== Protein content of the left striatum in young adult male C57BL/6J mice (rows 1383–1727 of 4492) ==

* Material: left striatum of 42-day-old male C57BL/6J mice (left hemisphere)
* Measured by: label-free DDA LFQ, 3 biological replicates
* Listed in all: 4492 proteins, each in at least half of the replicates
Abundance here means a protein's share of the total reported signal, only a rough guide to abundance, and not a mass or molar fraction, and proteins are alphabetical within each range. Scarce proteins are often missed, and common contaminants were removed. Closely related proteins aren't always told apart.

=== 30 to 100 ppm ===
* Abcb7 (Iron-sulfur clusters transporter ABCB7, mitochondrial) [Q61102]
* Abce1 (ATP-binding cassette sub-family E member 1) [P61222]
* Ablim1 (Actin-binding LIM protein 1) [Q8K4G5]
* Acaa1a/Acaa1b (3-ketoacyl-CoA thiolase A, peroxisomal) [Q921H8]
* Acadm (Medium-chain specific acyl-CoA dehydrogenase, mitochondrial) [P45952]
* Acp1 (Low molecular weight phosphotyrosine protein phosphatase) [Q9D358]
* Acsf2 (Medium-chain acyl-CoA ligase ACSF2, mitochondrial) [Q8VCW8]
* Acsl1 (Long-chain-fatty-acid--CoA ligase 1) [P41216]
* Acss2 (Acetyl-coenzyme A synthetase, cytoplasmic) [Q9QXG4]
* Actr10 (Actin-related protein 10) [Q9QZB7]
* Acy1 (Aminoacylase-1) [Q99JW2]
* Acyp1 (Acylphosphatase-1) [P56376]
* Adgrl3 (Adhesion G protein-coupled receptor L3) [Q80TS3]
* Ado (2-aminoethanethiol dioxygenase) [Q6PDY2]
* Adprh (ADP-ribosylhydrolase ARH1) [P54923]
* Adss1 (Adenylosuccinate synthetase isozyme 1) [P28650]
* Agap3 (Arf-GAP with GTPase, ANK repeat and PH domain-containing protein 3) [Q8VHH5]
* Agfg1 (Arf-GAP domain and FG repeat-containing protein 1) [Q8K2K6]
* Agrn (Agrin) [A2ASQ1]
* Aimp1 (Aminoacyl tRNA synthase complex-interacting multifunctional protein 1) [P31230]
* Alad (Delta-aminolevulinic acid dehydratase) [P10518]
* Aldh4a1 (Delta-1-pyrroline-5-carboxylate dehydrogenase, mitochondrial) [Q8CHT0]
* Aldh9a1 (4-trimethylaminobutyraldehyde dehydrogenase) [Q9JLJ2]
* Ap1m1 (AP-1 complex subunit mu-1) [P35585]
* Ap3m2 (AP-3 complex subunit mu-2) [Q8R2R9]
* Apex1 (DNA repair nuclease/redox regulator APEX1) [P28352]
* Apmap (Adipocyte plasma membrane-associated protein) [Q9D7N9]
* Arf1 (ADP-ribosylation factor 1) [P84078]
* Arf6 (ADP-ribosylation factor 6) [P62331]
* Arhgap35 (Rho GTPase-activating protein 35) [Q91YM2]
* Armc6 (Armadillo repeat-containing protein 6) [Q8BNU0]
* Armt1 (Damage-control phosphatase ARMT1) [A6H630]
* Arrb1 (Beta-arrestin-1) [Q8BWG8]
* Asah1 (Acid ceramidase) [Q9WV54]
* Asap1 (Arf-GAP with SH3 domain, ANK repeat and PH domain-containing protein 1) [Q9QWY8]
* Atcay (Caytaxin) [Q8BHE3]
* Atp2b4 (Calcium-transporting ATPase) [H2BL43]
* Atp5mc1/Atp5mc3/Atp5mc2 (ATP synthase F(0) complex subunit C1, mitochondrial) [Q9CR84]
* Atp6ap2 (Renin receptor) [Q9CYN9]
* Atxn10 (Ataxin-10) [P28658]
* Bag5 (BAG family molecular chaperone regulator 5) [Q8CI32]
* Banf1 (Barrier-to-autointegration factor) [O54962]
* Blvra (Biliverdin reductase A) [Q9CY64]
* Brsk2 (BR serine/threonine kinase 2 transcript variant 5) [G3FEZ6]
* Btbd17 (BTB/POZ domain-containing protein 17) [Q9DB72]
* Btbd8 (BTB/POZ domain-containing protein 8) [D3YUB6]
* Btf3l4 (Transcription factor BTF3 homolog 4) [Q9CQH7]
* Calb2 (Calretinin) [Q08331]
* Calu (Calumenin) [O35887]
* Ccar2 (Cell cycle and apoptosis regulator protein 2) [Q8VDP4]
* Cdv3 (Protein CDV3) [Q4VAA2]
* Cenpv (Centromere protein V) [Q9CXS4]
* Cep170 (Centrosomal protein of 170 kDa) [Q6A065]
* Chmp4b (Charged multivesicular body protein 4b) [Q9D8B3]
* Cit (Citron Rho-interacting kinase) [P49025]
* Clasp1 (CLIP-associating protein 1) [J3QP81]
* Clip1 (CAP-Gly domain-containing linker protein 1) [D3Z3M7]
* Clstn1 (Calsyntenin-1) [Q9EPL2]
* Cmpk2 (UMP-CMP kinase 2, mitochondrial) [Q3U5Q7]
* Cntn2 (Contactin-2) [Q61330]
* Coasy (Bifunctional coenzyme A synthase) [Q9DBL7]
* Comt (Catechol O-methyltransferase) [O88587]
* Cops5 (COP9 signalosome complex subunit 5) [O35864]
* Cops7a (COP9 signalosome complex subunit 7a) [Q9CZ04]
* Cpne1 (Copine-1) [Q8C166]
* Creld1 (Protein disulfide isomerase Creld1) [Q91XD7]
* Crkl (Crk-like protein) [P47941]
* Crtc1 (CREB-regulated transcription coactivator 1) [Q68ED7]
* Cryz (Quinone oxidoreductase) [P47199]
* Csde1 (Cold shock domain-containing protein E1) [Q91W50]
* Cst3 (Cystatin-C) [P21460]
* Cstb (Cystatin-B) [Q62426]
* Ctnna1 (Catenin alpha-1) [P26231]
* Cul2 (Cullin-2) [Q9D4H8]
* Cyb5a (Cytochrome b5) [P56395]
* Dcps (m7GpppX diphosphatase) [Q9DAR7]
* Ddah2 (Putative hydrolase DDAH2) [Q99LD8]
* Ddost (Dolichyl-diphosphooligosaccharide--protein glycosyltransferase 48 kDa subunit) [O54734]
* Ddx6 (Probable ATP-dependent RNA helicase DDX6) [P54823]
* Dhrs1 (Dehydrogenase/reductase SDR family member 1) [Q99L04]
* Dip2b (Disco-interacting protein 2 homolog B) [Q3UH60]
* Dlgap2 (Disks large-associated protein 2) [Q8BJ42]
* Dnaja3 (DnaJ homolog subfamily A member 3, mitochondrial) [Q99M87]
* Dtd1 (D-aminoacyl-tRNA deacylase 1) [Q9DD18]
* Eci1 (Enoyl-CoA delta isomerase 1, mitochondrial) [P42125]
* Efr3b (Protein EFR3 homolog B) [Q6ZQ18]
* Eftud2 (116 kDa U5 small nuclear ribonucleoprotein component) [O08810]
* Eif3b (Eukaryotic translation initiation factor 3 subunit B) [Q8JZQ9]
* Eif3c (Eukaryotic translation initiation factor 3 subunit C) [Q8R1B4]
* Eif3i (Eukaryotic translation initiation factor 3 subunit I) [Q9QZD9]
* Eif3l (Eukaryotic translation initiation factor 3 subunit L) [Q8QZY1]
* Eif5 (Eukaryotic translation initiation factor 5) [P59325]
* Emc1 (ER membrane protein complex subunit 1) [Q8C7X2]
* Endod1 (Endonuclease domain-containing 1 protein) [Q8C522]
* Enoph1 (Enolase-phosphatase E1) [Q8BGB7]
* Epdr1 (Mammalian ependymin-related protein 1) [Q99M71]
* Ephx1 (Epoxide hydrolase 1) [Q9D379]
* Epm2aip1 (EPM2A-interacting protein 1) [Q8VEH5]
* Erh (Enhancer of rudimentary homolog) [P84089]
* Erp29 (Endoplasmic reticulum resident protein 29) [P57759]
* Erp44 (Endoplasmic reticulum resident protein 44) [Q9D1Q6]
* Exoc4 (Exocyst complex component 4) [O35382]
* Exoc7 (Exocyst complex component 7) [O35250]
* Exoc8 (Exocyst complex component 8) [Q6PGF7]
* FAM120A (Constitutive coactivator of PPAR-gamma-like protein 1) [Q6A0A9]
* Farp1 (FERM, ARHGEF and pleckstrin domain-containing protein 1) [F8VPU2]
* Farsb (Phenylalanine--tRNA ligase beta subunit) [Q9WUA2]
* Fbxo41 (F-box only protein 41) [Q6NS60]
* Fhl1 (Four and a half LIM domains protein 1) [P97447]
* Fis1 (Mitochondrial fission 1 protein) [Q9CQ92]
* Fkbp8 (Peptidyl-prolyl cis-trans isomerase FKBP8) [O35465]
* Flot1 (Flotillin-1) [O08917]
* Gclc (Glutamate--cysteine ligase catalytic subunit) [P97494]
* Ggt7 (Glutathione hydrolase 7) [Q99JP7]
* Gja1 (Gap junction alpha-1 protein) [P23242]
* Gk (Glycerol kinase) [Q64516]
* Glrx5 (Glutaredoxin-related protein 5, mitochondrial) [Q80Y14]
* Gm11639 (Predicted gene 11639) [A0A1D5RLM8]
* Gmpr (GMP reductase 1) [Q9DCZ1]
* Gna13 (Guanine nucleotide-binding protein subunit alpha-13) [P27601]
* Gnas (Guanine nucleotide-binding protein G(s) subunit alpha isoforms short) [P63094]
* Gnb4 (Guanine nucleotide-binding protein subunit beta-4) [P29387]
* Gng4 (Guanine nucleotide-binding protein G(I)/G(S)/G(O) subunit gamma-4) [P50153]
* Gprin1 (G protein-regulated inducer of neurite outgrowth 1) [Q3UNH4]
* Gria1 (Gria1 protein) [Q7TNB5]
* Grin1 (Glutamate receptor ionotropic, NMDA 1) [P35438]
* Gss (Glutathione synthetase) [P51855]
* H2az2/H2az1 (Histone H2A.V) [Q3THW5]
* Hacd3 (Very-long-chain (3R)-3-hydroxyacyl-CoA dehydratase 3) [Q8K2C9]
* Hars1 (Histidine--tRNA ligase, cytoplasmic) [Q61035]
* Hibch (3-hydroxyisobutyryl-CoA hydrolase, mitochondrial) [Q8QZS1]
* Hint2 (Adenosine 5'-monophosphoramidase HINT2) [Q9D0S9]
* Hnrnpf (Heterogeneous nuclear ribonucleoprotein F) [Q9Z2X1]
* Hsbp1 (Heat shock factor-binding protein 1) [Q9CQZ1]
* Hsd17b12 (Very-long-chain 3-oxoacyl-CoA reductase) [O70503]
* Hsd17b4 (Peroxisomal multifunctional enzyme type 2) [P51660]
* Hspg2 (Basement membrane-specific heparan sulfate proteoglycan core protein) [Q05793]
* Ide (Insulin-degrading enzyme) [Q9JHR7]
* Impact (Protein IMPACT) [O55091]
* Iqsec2 (IQ motif and SEC7 domain-containing protein 2) [Q5DU25]
* Kctd12 (BTB/POZ domain-containing protein KCTD12) [Q6WVG3]
* Kctd16 (BTB/POZ domain-containing protein KCTD16) [Q5DTY9]
* Lactb (Serine beta-lactamase-like protein LACTB, mitochondrial) [Q9EP89]
* Lamc1 (Laminin subunit gamma-1) [P02468]
* Lars1 (Leucine--tRNA ligase, cytoplasmic) [Q8BMJ2]
* Lhpp (Phospholysine phosphohistidine inorganic pyrophosphate phosphatase) [Q9D7I5]
* Lmna (Prelamin-A/C) [P48678]
* Lmnb2 (Lamin-B2) [P21619]
* Lrpap1 (Alpha-2-macroglobulin receptor-associated protein) [P55302]
* Lypla1 (Acyl-protein thioesterase 1) [P97823]
* Map1s (Microtubule-associated protein 1S) [Q8C052]
* Map6d1 (MAP6 domain-containing protein 1) [Q14BB9]
* Map7d2 (MAP7 domain-containing protein 2) [A2AG50]
* Mapk10 (Mitogen-activated protein kinase 10) [Q61831]
* Mark1 (Serine/threonine-protein kinase MARK1) [Q8VHJ5]
* Mars1 (Methionine--tRNA ligase, cytoplasmic) [Q68FL6]
* Mcts1 (Malignant T-cell-amplified sequence 1) [Q9DB27]
* Mob4 (MOB-like protein phocein) [Q6PEB6]
* Mpp3 (MAGUK p55 subfamily member 3) [O88910]
* Mrtfb (Myocardin-related transcription factor B) [P59759]
* Mtch1 (Mitochondrial carrier homolog 1) [Q791T5]
* Mtdh (Protein LYRIC) [Q80WJ7]
* Myh14 (Myosin-14) [Q6URW6]
* Naca (Nascent polypeptide-associated complex subunit alpha, muscle-specific form) [P70670]
* Nae1 (NEDD8-activating enzyme E1 regulatory subunit) [Q8VBW6]
* Nans (N-acetylneuraminate-9-phosphate synthase) [Q99J77]
* Nckipsd (NCK-interacting protein with SH3 domain) [Q9ESJ4]
* Ndufa11 (NADH dehydrogenase [ubiquinone] 1 alpha subcomplex subunit 11) [Q9D8B4]
* Ndufb3 (NADH dehydrogenase [ubiquinone] 1 beta subcomplex subunit 3) [Q9CQZ6]
* Ndufb6 (NADH dehydrogenase [ubiquinone] 1 beta subcomplex subunit 6) [Q3UIU2]
* Ndufv3 (Uncharacterized protein) [Q3U422]
* Nedd4l (E3 ubiquitin-protein ligase NEDD4-like) [Q8CFI0]
* Nf1 (Neurofibromin) [Q04690]
* Nit1 (Deaminated glutathione amidase) [Q8VDK1]
* Nlgn2 (Neuroligin-2) [Q69ZK9]
* Nln (Neurolysin, mitochondrial) [Q91YP2]
* Nomo1 (BOS complex subunit NOMO1) [Q6GQT9]
* Nploc4 (Nuclear protein localization protein 4 homolog) [P60670]
* Nt5c (5'(3')-deoxyribonucleotidase, cytosolic type) [Q9JM14]
* Nt5dc3 (5'-nucleotidase domain-containing protein 3) [Q3UHB1]
* Nudt2 (Bis(5'-nucleosyl)-tetraphosphatase [asymmetrical]) [P56380]
* Numbl (Numb-like protein) [O08919]
* Ociad2 (OCIA domain-containing protein 2) [Q9D8W7]
* Olfm1 (Noelin) [O88998]
* Osbp (Oxysterol-binding protein 1) [Q3B7Z2]
* Oscp1 (Protein OSCP1) [Q8BHW2]
* Pa2g4 (Proliferation-associated protein 2G4) [P50580]
* Pacsin2 (Protein kinase C and casein kinase substrate in neurons protein 2) [Q9WVE8]
* Pak2 (Serine/threonine-protein kinase PAK 2) [Q8CIN4]
* Pak3 (Serine/threonine-protein kinase PAK 3) [Q61036]
* Pcdhgc5 (MCG133388, isoform CRA_f) [Q91XW9]
* Pdcd5 (Programmed cell death protein 5) [P56812]
* Pde4b (Phosphodiesterase) [B1AWC9]
* Pdk3 ([Pyruvate dehydrogenase (acetyl-transferring)] kinase isozyme 3, mitochondrial) [Q922H2]
* Pdp1 ([Pyruvate dehydrogenase [acetyl-transferring]]-phosphatase 1, mitochondrial) [Q3UV70]
* Pdpk1 (3-phosphoinositide-dependent protein kinase 1) [Q9Z2A0]
* Pef1 (Peflin) [Q8BFY6]
* Pex5l (Peroxin 2, isoform CRA_d) [F8SLP8]
* Pfas (Phosphoribosylformylglycinamidine synthase) [Q5SUR0]
* Phpt1 (14 kDa phosphohistidine phosphatase) [Q9DAK9]
* Pip4k2a (Phosphatidylinositol 5-phosphate 4-kinase type-2 alpha) [O70172]
* Pip4k2c (Phosphatidylinositol 5-phosphate 4-kinase type-2 gamma) [Q91XU3]
* Pkp4 (Plakophilin-4) [Q68FH0]
* Plin3 (Perilipin-3) [Q9DBG5]
* Plppr4 (Phospholipid phosphatase-related protein type 4) [Q7TME0]
* Plxnb1 (Plexin-B1) [Q8CJH3]
* Pmpca (Mitochondrial-processing peptidase subunit alpha) [Q9DC61]
* Ppp1r12a (Protein phosphatase 1 regulatory subunit 12A) [Q9DBR7]
* Pptc7 (Protein phosphatase PTC7 homolog) [Q6NVE9]
* Prepl (Prolyl endopeptidase-like) [Q8C167]
* Prkar1a (cAMP-dependent protein kinase type I-alpha regulatory subunit) [Q9DBC7]
* Prune1 (Exopolyphosphatase PRUNE1) [Q8BIW1]
* Psmd12 (26S proteasome non-ATPase regulatory subunit 12) [Q9D8W5]
* Psmd14 (26S proteasome non-ATPase regulatory subunit 14) [O35593]
* Psmd4 (26S proteasome non-ATPase regulatory subunit 4) [O35226]
* Psmd5 (26S proteasome non-ATPase regulatory subunit 5) [Q8BJY1]
* Ptges2 (Prostaglandin E synthase 2) [Q8BWM0]
* Pygm (Glycogen phosphorylase, muscle form) [Q9WUB3]
* Pzp (Pregnancy zone protein) [Q61838]
* Rab18 (Ras-related protein Rab-18) [P35293]
* Rab21 (Ras-related protein Rab-21) [P35282]
* Rab5c (Ras-related protein Rab-5C) [P35278]
* Rangap1 (Ran GTPase-activating protein 1) [P46061]
* Rap1b (Ras-related protein Rap-1b) [Q99JI6]
* Rap1gap2 (Rap1 GTPase-activating protein 2) [A0A171EBK8]
* Rars1 (Arginine--tRNA ligase, cytoplasmic) [Q9D0I9]
* Rbbp9 (Serine hydrolase RBBP9) [O88851]
* Rcn1 (Reticulocalbin-1) [Q05186]
* Reep2 (Receptor expression-enhancing protein 2) [Q8VCD6]
* Rem2 (GTP-binding protein REM 2) [Q8VEL9]
* Rgs14 (Regulator of G-protein signaling 14) [P97492]
* Rhot1 (Mitochondrial Rho GTPase 1) [Q8BG51]
* Rida (2-iminobutanoate/2-iminopropanoate deaminase) [P52760]
* Rimbp2 (RIMS-binding protein 2) [Q80U40]
* Rin1 (Ras and Rab interactor 1) [Q921Q7]
* Rogdi (Protein rogdi homolog) [Q3TDK6]
* Rpl10/Rpl10l (Large ribosomal subunit protein uL16) [Q6ZWV3]
* Rpl11 (Large ribosomal subunit protein uL5) [Q9CXW4]
* Rpl13 (Large ribosomal subunit protein eL13) [P47963]
* Rpl23a (Large ribosomal subunit protein uL23) [P62751]
* Rpl26 (Large ribosomal subunit protein uL24) [P61255]
* Rpl27a (Large ribosomal subunit protein uL15) [P14115]
* Rpl31 (Large ribosomal subunit protein eL31) [P62900]
* Rpl9 (Large ribosomal subunit protein uL6) [P51410]
* Rps10 (Small ribosomal subunit protein eS10) [P63325]
* Rps16 (Small ribosomal subunit protein uS9) [P14131]
* Rps20 (Small ribosomal subunit protein uS10) [P60867]
* Rps6ka5 (Ribosomal protein S6 kinase alpha-5) [Q8C050]
* Rps8 (Small ribosomal subunit protein eS8) [P62242]
* Rps9 (Small ribosomal subunit protein uS4) [Q6ZWN5]
* Rsu1 (Ras suppressor protein 1) [Q01730]
* Ruvbl1 (RuvB-like 1) [P60122]
* S100a1 (Protein S100-A1) [P56565]
* Sacm1l (Phosphatidylinositol-3-phosphatase SAC1) [Q9EP69]
* Safb (Scaffold attachment factor B1) [D3YXK2]
* Samd14 (Sterile alpha motif domain-containing protein 14) [Q8K070]
* Sar1b (Small COPII coat GTPase SAR1B) [Q9CQC9]
* Scai (Protein SCAI) [Q8C8N2]
* Scamp3 (Secretory carrier-associated membrane protein 3) [O35609]
* Scoc (Short coiled-coil protein) [Q78YZ6]
* Sec13 (Protein SEC13 homolog) [Q9D1M0]
* Sec14l2 (SEC14-like protein 2) [Q99J08]
* Sema7a (Semaphorin-7A) [Q9QUR8]
* Serpina1c (Alpha-1-antitrypsin 1-3) [Q00896]
* Serpinb1a (Leukocyte elastase inhibitor A) [Q9D154]
* Sez6l2 (Seizure 6-like protein 2) [Q4V9Z5]
* Sf3a3 (Splicing factor 3A subunit 3) [Q9D554]
* Sh2d5 (SH2 domain-containing protein 5) [Q8JZW5]
* Sh3bgrl (Adapter Sh3bgrl) [Q9JJU8]
* Sh3glb1 (Endophilin-B1) [Q9JK48]
* Shisa7 (Protein shisa-7) [Q8C3Q5]
* Shroom2 (Protein Shroom2) [A2ALU4]
* Slc17a6 (Vesicular glutamate transporter 2) [Q8BLE7]
* Slc24a2 (Sodium/potassium/calcium exchanger 2) [Q8BUN9]
* Slc25a23 (Mitochondrial adenyl nucleotide antiporter SLC25A23) [Q6GQS1]
* Slc25a25 (Mitochondrial adenyl nucleotide antiporter SLC25A25) [A2ASZ8]
* Slc25a46 (Mitochondrial outer membrane protein SLC25A46) [Q9CQS4]
* Slc44a1 (Choline transporter-like protein 1) [Q6X893]
* Slc6a17 (Sodium-dependent neutral amino acid transporter SLC6A17) [Q8BJI1]
* Slmap (Sarcolemmal membrane-associated protein) [Q3URD3]
* Smarcc2 (SWI/SNF complex subunit SMARCC2) [Q6PDG5]
* Sms (Spermine synthase) [P97355]
* Snph (Syntaphilin) [Q80U23]
* Snrnp200 (U5 small nuclear ribonucleoprotein 200 kDa helicase) [Q6P4T2]
* Snrnp70 (U1 small nuclear ribonucleoprotein 70 kDa) [Q62376]
* Snx2 (Sorting nexin-2) [Q9CWK8]
* Snx27 (Sorting nexin-27) [Q3UHD6]
* Spag9 (C-Jun-amino-terminal kinase-interacting protein 4) [Q58A65]
* Spata2l (Spermatogenesis-associated protein 2-like protein) [Q8BNN1]
* Srsf3 (Serine/arginine-rich splicing factor 3) [P84104]
* Stim1 (Stromal interaction molecule 1) [P70302]
* Stk32c (Serine/threonine-protein kinase 32C) [Q8QZV4]
* Stoml2 (Stomatin-like protein 2, mitochondrial) [Q99JB2]
* Strn3 (Striatin-3) [B2RQS1]
* Stx7 (Syntaxin-7) [O70439]
* Stxbp5l (Syntaxin-binding protein 5-like) [Q5DQR4]
* Sub1 (Activated RNA polymerase II transcriptional coactivator p15) [P11031]
* Sult4a1 (Sulfotransferase 4A1) [P63046]
* Syngr1 (Synaptogyrin-1) [O55100]
* Syngr3 (Synaptogyrin-3) [Q8R191]
* Tanc2 (Protein TANC2) [A2A690]
* Tars1 (Threonine--tRNA ligase 1, cytoplasmic) [Q9D0R2]
* Tbc1d10b (TBC1 domain family member 10B) [Q8BHL3]
* Tbc1d24 (TBC1 domain family member 24) [Q3UUG6]
* Tbcb (Tubulin-folding cofactor B) [Q9D1E6]
* Thnsl1 (Threonine synthase-like 1) [Q8BH55]
* Thsd7a (Thrombospondin type-1 domain-containing protein 7A) [Q69ZU6]
* Tiam2 (Rho guanine nucleotide exchange factor TIAM2) [Q6ZPF3]
* Timm10 (Mitochondrial import inner membrane translocase subunit Tim10) [P62073]
* Timm13 (Mitochondrial import inner membrane translocase subunit Tim13) [P62075]
* Timm29 (Mitochondrial import inner membrane translocase subunit Tim29) [Q8BGX2]
* Timm8a1 (Mitochondrial import inner membrane translocase subunit Tim8 A) [Q9WVA2]
* Tollip (Toll-interacting protein) [Q9QZ06]
* Tomm20 (Mitochondrial import receptor subunit TOM20 homolog) [Q9DCC8]
* Tomm22 (Mitochondrial import receptor subunit TOM22 homolog) [Q9CPQ3]
* Tpd52l2 (Tumor protein D54) [Q9CYZ2]
* Tpr (Nucleoprotein TPR) [F6ZDS4]
* Tprg1l (Tumor protein p63-regulated gene 1-like protein) [Q9DBS2]
* Trim46 (Tripartite motif-containing protein 46) [Q7TNM2]
* Tsc2 (Tuberin) [Q61037]
* Tsn (Translin) [Q62348]
* Tspan7 (Tetraspanin-7) [Q62283]
* Tst (Thiosulfate sulfurtransferase) [P52196]
* Tubg1 (Tubulin gamma-1 chain) [P83887]
* Twf1 (Twinfilin-1) [Q91YR1]
* Txn2 (Thioredoxin, mitochondrial) [P97493]
* Uba3 (NEDD8-activating enzyme E1 catalytic subunit) [Q8C878]
* Uba6 (Ubiquitin-like modifier-activating enzyme 6) [Q8C7R4]
* Ube2m (NEDD8-conjugating enzyme Ubc12) [P61082]
* Ube3a (Ubiquitin-protein ligase E3A) [O08759]
* Ubxn1 (UBX domain-containing protein 1) [Q922Y1]
* Upf1 (Regulator of nonsense transcripts 1) [Q9EPU0]
* V9GZG5 (Glutamine synthetase)
* Vps13c (Intermembrane lipid transfer protein VPS13C) [Q8BX70]
* Vps26b (Vacuolar protein sorting-associated protein 26B) [Q8C0E2]
* Vps45 (Vacuolar protein sorting-associated protein 45) [P97390]
* Vps51 (Vacuolar protein sorting-associated protein 51 homolog) [Q3UVL4]
* Vps52 (Vacuolar protein sorting-associated protein 52 homolog) [Q8C754]
* Wasl (Actin nucleation-promoting factor WASL) [Q91YD9]
* Wbp2 (WW domain-binding protein 2) [P97765]
* Wdr13 (WD repeat-containing protein 13) [Q91V09]
* Wipf3 (WAS/WASL-interacting protein family member 3) [P0C7L0]
* Wipi2 (WD repeat domain phosphoinositide-interacting protein 2) [Q80W47]
* Wnk2 (Serine/threonine-protein kinase WNK2) [Q3UH66]
* Xpo7 (Exportin-7) [Q9EPK7]